Title: BRAP (BRCA1-associated protein), Homo sapiens (entries 1 to 166 of 333)

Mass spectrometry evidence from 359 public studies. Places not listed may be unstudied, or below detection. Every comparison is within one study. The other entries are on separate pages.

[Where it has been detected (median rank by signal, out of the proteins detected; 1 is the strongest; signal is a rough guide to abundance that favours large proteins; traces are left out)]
NALM-6 cells — rank 1700 of 8100 (1 study)
cultured breast cell line — rank 1700 of 6900 (1 study)
LM2 cells — rank 2000 of 7400 (1 study)
OVCAR-8 cells — rank 2000 of 6600 (1 study)
JJN-3 cells — rank 2300 of 8400 (1 study)
prostate cancer cells — rank 2500 of 9600 (1 study)
KBM-7 cells — rank 2300 of 7500 (1 study)
NCI-H929 cells — rank 2400 of 8500 (1 study)
QBI-293 cells — rank 2300 of 7000 (1 study)
iPSC-derived midbrain progenitor cells — rank 2300 of 6700 (1 study)
MCF7 and T47D cells — rank 2500 of 7400 (1 study)
fibroblasts — rank 2600 of 7300 (1 study)
embryoid bodies — rank 2600 of 7200 (1 study)
fibroblasts (Homo sapiens with Murine respirovirus) — rank 2600 of 7300 (1 study)
iPSC-derived neuronal cells — rank 2700 of 7600 (1 study)
HMC3 cells — rank 2800 of 8200 (1 study)
colorectal tumor — rank 2900 of 8000 (2 studies, 810 to 5100)
testis — rank 2500 of 5700 (1 study)
A549-ACE2 cells (Homo sapiens with Severe acute respiratory syndrome coronavirus 2) — rank 2600 of 6300 (1 study)
MAST109 cells — rank 3100 of 8700 (1 study)
hESC-derived organoids — rank 2900 of 7200 (1 study)
OCI-Ly1 cells — rank 3000 of 7900 (1 study)
Caco-2 cells — rank 2900 of 7100 (2 studies, 1100 to 4600)
cervical squamous cell carcinoma cells — rank 2700 of 6300 (1 study)
germinal vesicle oocytes — rank 2700 of 6000 (1 study)
mesenchymal stem cells — rank 2900 of 6900 (2 studies, 2000 to 3800)
A549-ACE2 cells — rank 2800 of 6300 (1 study)
melanoma cells — rank 3000 of 7400 (1 study)
Hs 578T cells — rank 2600 of 5500 (1 study)
A549 cells (Homo sapiens with Simian adenovirus Y25 with Severe acute respiratory syndrome coronavirus 2) — rank 2900 of 6400 (1 study)
RC-K8 cells — rank 3200 of 7800 (1 study)
AsPC-1 cells — rank 2600 of 5300 (2 studies, 2500 to 2700)
naive pluripotent stem cells — rank 2400 of 4300 (1 study)
HEK293T cells (Homo sapiens with Severe acute respiratory syndrome coronavirus 2) — rank 2600 of 5200 (1 study)
mesangial cells — rank 3000 of 6800 (1 study)
Mast97 cells — rank 3400 of 8700 (1 study)
SiHa cells (Homo sapiens with Human papillomavirus type 16) — rank 2300 of 3900 (1 study)
iPSC-derived cardiomyocytes — rank 3400 of 8500 (2 studies, 1900 to 4900)
KCNR cells — rank 3500 of 8700 (1 study)
foreskin fibroblasts — rank 3200 of 7200 (1 study)
KM12L4a cells — rank 2800 of 5600 (1 study)
GSC456 glioblastoma stem cells — rank 3200 of 7000 (1 study)
HFFF-TERT fibroblasts (Homo sapiens with Human betaherpesvirus 5) — rank 3200 of 7000 (2 studies, 2900 to 3500)
K562 cells — rank 3200 of 6900 (17 studies, middle half 2800 to 3900)
2-cell embryo — rank 3000 of 6100 (1 study)
dermal microvascular endothelial cells — rank 3100 of 6500 (1 study)
Ramos cells — rank 3100 of 6600 (3 studies, 2900 to 4000)
T-ALL cells — rank 3300 of 7500 (1 study)
LNCaP cells — rank 3600 of 8800 (1 study)
DAOY cells — rank 3200 of 7000 (1 study)
iPSC-derived macrophages — rank 3300 of 7200 (2 studies, 3000 to 3600)
THP-1 macrophages — rank 3300 of 7100 (1 study)
Kasumi-1 cells — rank 2700 of 4500 (3 studies, 2600 to 3700)
MRC-5 cells (Homo sapiens with Simian adenovirus Y25 with Severe acute respiratory syndrome coronavirus 2) — rank 3100 of 5900 (1 study)
BT-549 cells — rank 3300 of 7000 (3 studies, 3100 to 4400)
HCCLM3 cells — rank 3100 of 5800 (1 study)
H460 cells — rank 3200 of 6500 (1 study)
iPSC-derived neural cells — rank 3600 of 8300 (1 study)
neural stem cells — rank 3700 of 8400 (2 studies, 2700 to 4700)
MEL202 R625G-DEG cells — rank 3600 of 7900 (1 study)
TEX cells — rank 3300 of 6800 (1 study)
MRC-5 cells — rank 3100 of 5900 (1 study)
RKO cells — rank 3400 of 7000 (5 studies, 2000 to 4300)
HFFF2 cells (Homo sapiens with Human betaherpesvirus 5) — rank 3400 of 6800 (1 study)
MM.1S cells — rank 3800 of 8300 (1 study)
Flp-In T-REx 293 cells — rank 3800 of 8300 (1 study)
D283 Med cells — rank 4100 of 9600 (1 study)
AML cells — rank 3300 of 6200 (2 studies, 2100 to 4500)
A375 cells — rank 3800 of 8100 (3 studies, 3400 to 4000)
sperm — rank 3100 of 5600 (2 studies, 1600 to 4600)
MDA-MB-231 cells — rank 3400 of 6500 (10 studies, middle half 2800 to 3900)
U1 cells (Homo sapiens with Human immunodeficiency virus 1) — rank 3400 of 6400 (1 study)
HK-2 cells (Homo sapiens with Severe acute respiratory syndrome coronavirus 2) — rank 2800 of 4300 (1 study)
A549 cells (Homo sapiens with Influenza A virus) — rank 4000 of 8800 (2 studies, 3900 to 4100)
KMS-34 cells — rank 2900 of 4700 (1 study)
Panc 10.05 cells — rank 3200 of 5500 (1 study)
cerebral organoids — rank 3500 of 6600 (2 studies, 3300 to 3600)
A673 cells — rank 3400 of 6300 (1 study)
OECM-1 cells — rank 3500 of 6700 (1 study)
HL-60 cells — rank 3200 of 5700 (3 studies, 2500 to 3900)
THP-1 macrophages (Homo sapiens with Vaccinia virus) — rank 3600 of 7200 (1 study)
skin-derived mast cells — rank 2700 of 4100 (1 study)
SNU-C5 cells (Homo sapiens with Escherichia coli) — rank 4100 of 9100 (1 study)
OCI-AML3 cells — rank 3100 of 5200 (2 studies, 2300 to 3900)
HFFF2 cells — rank 3500 of 6700 (1 study)
HT-1080 cells — rank 4000 of 8500 (2 studies, 3600 to 4400)
NCI-H660 cells — rank 4200 of 9500 (1 study)
T cells — rank 2900 of 4400 (1 study)
iPSC-derived neurons — rank 3900 of 8200 (2 studies)
SNU-C5 cells — rank 3900 of 8000 (1 study)
luminal progenitor cells — rank 3300 of 5800 (1 study)
embryonic stem cells — rank 3900 of 8100 (4 studies, 3500 to 4700)
1BR3-hTERT cells — rank 3700 of 7400 (1 study)
A549 cells — rank 3700 of 7400 (13 studies, middle half 3200 to 4800)
OPM-2 cells — rank 3900 of 8100 (1 study)
HaCaT cells (Homo sapiens with Human alphaherpesvirus 1) — rank 3300 of 5800 (1 study)
iPSC-derived astrocytes (Homo sapiens with JC polyomavirus) — rank 3800 of 7600 (1 study)
umbilical vein endothelial cells — rank 3600 of 6500 (1 study)
Ishikawa cells — rank 3600 of 6800 (1 study)
induced pluripotent stem cells — rank 3900 of 7800 (11 studies, middle half 3600 to 4600)
PC-3 cells — rank 3800 of 7200 (6 studies, 2700 to 5000)
HCT116 cells — rank 3700 of 7100 (12 studies, middle half 3500 to 4000)
SK-MEL-28 cells — rank 4600 of 11000 (1 study)
U-937 cells — rank 3500 of 6100 (4 studies, 2200 to 3900)
LP-1 cells — rank 4100 of 8100 (1 study)
cancer cell lines — rank 3800 of 6900 (2 studies, 3700 to 3800)
THP-1 cells — rank 3700 of 6600 (2 studies, 3500 to 3900)
glioblastoma cells — rank 4200 of 8700 (2 studies, 4200 to 4300)
aortic endothelial cells — rank 4200 of 8600 (1 study)
HUVEC — rank 4300 of 8900 (2 studies, 4100 to 4500)
SUM159PT cells — rank 3800 of 6800 (2 studies, 3200 to 4300)
HEK293T cells — rank 3800 of 7000 (22 studies, middle half 3000 to 4400)
NB4 cells — rank 3500 of 6000 (1 study)
BT-474 cells — rank 3600 of 6100 (3 studies, 3100 to 5400)
MOLT-4 cells — rank 3400 of 5600 (2 studies, 3100 to 3700)
cancer-associated fibroblasts — rank 3700 of 6400 (1 study)
renal proximal tubular epithelial cells — rank 4000 of 7500 (1 study)
SET-2 cells — rank 3500 of 5900 (1 study)
LNCaP AI cells — rank 3800 of 6700 (1 study)
T47D cells — rank 3500 of 5800 (2 studies, 3100 to 3900)
SIG-M5 cells — rank 3500 of 5800 (1 study)
fibroblasts (Homo sapiens with human cytomegalovirus) — rank 3800 of 6600 (1 study)
MelJuSo cells — rank 3800 of 6700 (1 study)
brain endothelial cells — rank 4300 of 8500 (1 study)
HEK293 cells — rank 3900 of 7200 (22 studies, middle half 3400 to 4600)
iPSC-derived myoblasts — rank 3500 of 5700 (1 study)
HT-29 cells — rank 4300 of 8300 (4 studies, 2400 to 5300)
cortical organoids — rank 3300 of 4900 (1 study)
Jurkat cells — rank 4000 of 7100 (8 studies, middle half 3300 to 4500)
induced neurons — rank 4200 of 7800 (2 studies, 3500 to 4900)
MIA PaCa-2 cells — rank 3800 of 6500 (2 studies, 3300 to 4400)
renal proximal tubular epithelial cells (Homo sapiens with BK polyomavirus) — rank 4100 of 7500 (1 study)
iPSC-derived retinal pigment epithelium — rank 4100 of 7600 (1 study)
HEL92.1.7 cells — rank 3600 of 5800 (1 study)
trophectoderm-like cells — rank 4400 of 8600 (1 study)
A-498 cells — rank 4100 of 7400 (1 study)
HFFF-TERT fibroblasts (Homo sapiens with human cytomegalovirus) — rank 4100 of 7300 (1 study)
Ewing sarcoma xenograft tumors (Homo sapiens with Mus musculus) — rank 3600 of 5600 (1 study)
1321N1 cells — rank 5000 of 11000 (1 study)
kidney tubular epithelial cells — rank 4600 of 9200 (1 study)
TIG-3 cells — rank 3900 of 6700 (1 study)
organotypic epidermis — rank 3900 of 6700 (1 study)
NT2-D1 cells — rank 3400 of 4800 (1 study)
lung endothelial cells — rank 4500 of 8500 (1 study)
MOLM-13 cells — rank 4200 of 7600 (2 studies, 4000 to 4500)
MV4-11 cells — rank 4100 of 7000 (4 studies, 3800 to 4100)
liver endothelial cells — rank 4500 of 8400 (1 study)
SW1463 cells — rank 4500 of 8600 (1 study)
blood outgrowth endothelial cells — rank 4500 of 8300 (1 study)
lymphoma cell lines — rank 4700 of 9100 (1 study)
HAP1 cells — rank 4200 of 7100 (9 studies, middle half 3300 to 4500)
LM3 cells — rank 3600 of 5300 (1 study)
placenta barrier model — rank 4100 of 7000 (1 study)
VCaP cells — rank 4200 of 7100 (1 study)
MEG-01 cells — rank 4200 of 7300 (2 studies, 3900 to 4600)
SH-SY5Y cells — rank 4600 of 8600 (8 studies, middle half 4000 to 5000)
A431 cells — rank 4400 of 7900 (1 study)
kidney endothelial cells — rank 4600 of 8500 (1 study)
ML-2 cells — rank 3800 of 5800 (1 study)
iPSC-derived microglia — rank 4100 of 6700 (2 studies, 3900 to 4300)
PLB-985 cells — rank 3900 of 5900 (1 study)
ARPE-19 cells — rank 4600 of 8300 (1 study)
T24 cells — rank 4400 of 7700 (2 studies, 3900 to 5000)
UT-7 cells — rank 3900 of 5900 (1 study)
U2OS cells — rank 4400 of 7600 (7 studies, 3300 to 4800)
EBC-1 cells — rank 4300 of 7100 (1 study)